== PE P-16:0_20:5 ==

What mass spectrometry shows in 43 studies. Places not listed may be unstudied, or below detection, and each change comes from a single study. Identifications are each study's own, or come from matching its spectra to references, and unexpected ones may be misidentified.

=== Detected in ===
blood plasma (Homo sapiens): 4 studies
liver (Mus musculus): 4 studies
blood plasma (Mus musculus): 3 studies
HEK293 cells (Homo sapiens): 2 studies
iPSC-derived microglia (Homo sapiens): 2 studies
heart (Mus musculus): 2 studies
ear skin (Mus musculus): 2 studies
bone marrow-derived macrophages (Mus musculus): 2 studies
brain (Mus musculus): 2 studies
right ventricle (Ovis aries): 2 studies
17CM98 cells (Canis lupus familiaris): 1 study
Abram cells (Canis lupus familiaris): 1 study
Angus cells (Canis lupus familiaris): 1 study
Bliley cells (Canis lupus familiaris): 1 study
C2 cells (Canis lupus familiaris): 1 study
CML10C2 cells (Canis lupus familiaris): 1 study
CML6M cells (Canis lupus familiaris): 1 study
CMT12 cells (Canis lupus familiaris): 1 study
CMT27 cells (Canis lupus familiaris): 1 study
CTAC cells (Canis lupus familiaris): 1 study
Cindy-HSA cells (Canis lupus familiaris): 1 study
D17 cells (Canis lupus familiaris): 1 study
DH82 cells (Canis lupus familiaris): 1 study
Den-HSA cells (Canis lupus familiaris): 1 study
Gracie cells (Canis lupus familiaris): 1 study
HMPOS cells (Canis lupus familiaris): 1 study
Jones cells (Canis lupus familiaris): 1 study
Kinsey cells (Canis lupus familiaris): 1 study
McKinley cells (Canis lupus familiaris): 1 study
Moresco cells (Canis lupus familiaris): 1 study
Nike cells (Canis lupus familiaris): 1 study
OS24 cells (Canis lupus familiaris): 1 study
OSA8 cells (Canis lupus familiaris): 1 study
PARKS cells (Canis lupus familiaris): 1 study
SB cells (Canis lupus familiaris): 1 study
STSA-1 cells (Canis lupus familiaris): 1 study
Tyler1 cells (Canis lupus familiaris): 1 study
Tyler2 cells (Canis lupus familiaris): 1 study
Yamane cells (Canis lupus familiaris): 1 study
skeletal muscle (Danio rerio): 1 study
dried blood spots (Homo sapiens): 1 study
blood serum (Homo sapiens): 1 study
subcutaneous adipose tissue (Homo sapiens): 1 study
visceral adipose tissue (Homo sapiens): 1 study
A375 cells (Homo sapiens): 1 study
HCT116 spheroids (Homo sapiens): 1 study
HT-29 spheroids (Homo sapiens): 1 study
aortic valve (Homo sapiens): 1 study
U2OS cells (Homo sapiens): 1 study
MCF-7 cells (Homo sapiens): 1 study
T-47D cells (Homo sapiens): 1 study
A549 cells (Homo sapiens): 1 study
MIA PaCa-2 cells (Homo sapiens): 1 study
HAP1 cells (Homo sapiens): 1 study
HT-1080 cells (Homo sapiens): 1 study
adrenal gland (Mus musculus): 1 study
brown adipose tissue (Mus musculus): 1 study
eye (Mus musculus): 1 study
kidney (Mus musculus): 1 study
skeletal muscle (Mus musculus): 1 study
small intestine (Mus musculus): 1 study
white adipose tissue (Mus musculus): 1 study
embryonic fibroblasts (Mus musculus): 1 study
lung (Mus musculus): 1 study
heart ventricle (Mus musculus): 1 study
CD8+ T cells (Mus musculus): 1 study
mPDAC1 cells (Mus musculus): 1 study
pancreatic cancer cells (Mus musculus): 1 study
microglia (Mus musculus): 1 study
cortex (Mus musculus): 1 study
spleen (Myotis lucifugus): 1 study
spleen (Myotis lucifugus with Pseudogymnoascus destructans): 1 study
white adipose tissue (Myotis lucifugus): 1 study

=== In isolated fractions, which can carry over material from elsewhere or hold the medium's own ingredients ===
skeletal muscle, mitochondria (Homo sapiens): 1 study
heart, mitochondria (Mus musculus): 1 study
kidney cortex, mitochondria (Rattus norvegicus): 1 study

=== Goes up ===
bone marrow-derived macrophages differentiated in culture from C57BL/6J mice | TLR7 ligand (24 h) vs untreated | 1.6-fold (n=4)
bone marrow-derived macrophages differentiated in culture from C57BL/6J mice | TLR9 ligand (24 h) vs untreated | 1.8-fold (n=4)
bone marrow-derived macrophages differentiated in culture from C57BL/6J mice | TLR7 ligand (48 h) vs untreated | 2.8-fold (n=4)
bone marrow-derived macrophages differentiated in culture from C57BL/6J mice | TLR9 ligand (48 h) vs untreated | 2-fold (n=4)
bone marrow-derived macrophages from mice | LPS plus IFNγ vs untreated | 1.6-fold (n=4)
brown adipose tissue of 8-10 week old male C57BL/6J mice | Fads2 knockout vs wild type | 2.8-fold (n=3)
ear skin of 8-10 week old male C57BL/6J mice | Fads2 knockout vs wild type | 3-fold (n=3)
eye of 8-10 week old male C57BL/6J mice | Fads2 knockout vs wild type | 3.2-fold (n=3)
kidney of 8-10 week old male C57BL/6J mice | Fads2 knockout vs wild type | 4.1-fold (n=3)
liver of 8-10 week old male C57BL/6J mice | Fads2 knockout vs wild type | 3.5-fold (n=3)
human MCF-7 breast cancer cells | giredestrant (7 days) vs DMSO | 2-fold (n=4)
human MCF-7 breast cancer cells | giredestrant (14 days) vs DMSO | 2.4-fold (n=4)
human MCF-7 breast cancer cells | giredestrant (1 nM, 7 days) vs DMSO | 3.6-fold (n=4)
human MCF-7 breast cancer cells | palbociclib (200 nM, 7 days) vs DMSO | 1.7-fold (n=4)
human MCF-7 breast cancer cells | giredestrant plus palbociclib (7 days) vs DMSO | 3.9-fold (n=4)
KrasG12D; Trp53-null mouse pancreatic ductal adenocarcinoma cells (mPDAC1) cultured in RPMI-1640 | lipid-depleted vs lipid-replete serum, in RPMI | 3.5-fold (n=3)
skeletal muscle of 8-10 week old male C57BL/6J mice | Fads2 knockout vs wild type | 2.3-fold (n=3)
human T-47D breast cancer cells | palbociclib (200 nM, 7 days) vs DMSO | 1.9-fold (n=4)
human T-47D breast cancer cells | giredestrant plus palbociclib (7 days) vs DMSO | 3-fold (n=4)

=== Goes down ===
bone marrow-derived macrophages differentiated in culture from C57BL/6J mice | TLR3 ligand (48 h) vs untreated | 1.5-fold (n=4)
KrasG12D; Trp53-null mouse pancreatic ductal adenocarcinoma cells (mPDAC1) cultured in TIFM supplemented with 1.149 mM arginine vs KrasG12D; Trp53-null mouse pancreatic ductal adenocarcinoma cells (mPDAC1) cultured in TIFM | arginine supplementation (1.149 mM) vs none, in TIFM with lipid-replete serum | 1.7-fold (n=3)
human U2OS osteosarcoma cells expressing Dmr-PERK | dimerizer (24 h) vs untreated | 1.7-fold (n=3)